**Pseudomonas aeruginosa tsf – Elongation factor Ts**

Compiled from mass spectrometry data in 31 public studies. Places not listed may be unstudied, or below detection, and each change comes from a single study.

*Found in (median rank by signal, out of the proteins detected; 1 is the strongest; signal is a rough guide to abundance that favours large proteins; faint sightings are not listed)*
• cultured cells (Pseudomonas aeruginosa with Pseudomonas phage WCHPA-P1) [#13 of 3400 (1 study)]
• cultured cells (Pseudomonas aeruginosa with Pseudomonas phage phiKZ) [#20 of 3000 (2 studies, 13 to 26)]
• intracellular in epithelial cells (Pseudomonas aeruginosa with Homo sapiens) [#31 of 4200 (1 study)]
• cultured cells [#28 of 2400 (23 studies, middle half 18 to 54)]
• pellicle biofilm [#300 of 1800 (1 study)]

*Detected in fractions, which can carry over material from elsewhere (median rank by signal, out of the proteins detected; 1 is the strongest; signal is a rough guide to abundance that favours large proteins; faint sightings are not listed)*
• cultured cells, soluble fraction [#29 of 2200 (1 study)]
• cultured cells, cell surface [#27 of 930 (1 study)]
• cultured cells, membranes [#77 of 3600 (1 study)]
• cultured cells, polyphosphate granule-enriched pellet [#95 of 720 (1 study)]
• cultured cells, extracellular vesicles [#200 of 1800 (1 study)]
• cultured cells, culture medium [#130 of 590 (1 study)]

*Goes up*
• nutrient-replete growth vs 48 h nitrogen starvation [Pseudomonas aeruginosa UCBPP-PA14 cells in MOPS minimal medium]: 3.2-fold (n=4)

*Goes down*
• carbenicillin (4 h) vs untreated 4 h control [Pseudomonas aeruginosa clinical isolate LESB58 grown in cation-adjusted Mueller-Hinton broth]: 1.6-fold (n=4)
• 6 h vs 1 h of growth [Pseudomonas aeruginosa PA14 liquid cultures]: 2.8-fold (n=4)
• 10 h vs 1 h of growth [Pseudomonas aeruginosa PA14 liquid cultures]: 2.8-fold (n=4)

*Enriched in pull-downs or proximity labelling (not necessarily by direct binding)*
• 100 µM D3 probe enrichment vs DMSO [streptavidin enrichments of D3 probe-labelled proteins from Pseudomonas aeruginosa PAO1 cells]: 2.2-fold (n=4)